# Daphnia magna APZ42_013391 – V-type proton ATPase subunit

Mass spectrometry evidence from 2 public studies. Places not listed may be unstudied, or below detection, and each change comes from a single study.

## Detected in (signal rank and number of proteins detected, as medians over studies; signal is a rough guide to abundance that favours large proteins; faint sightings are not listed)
- gut [rank 440 of 5000 (1 study)]
- whole body [rank 640 of 4400 (1 study)]
- whole organism [rank 700 of 2300 (1 study)]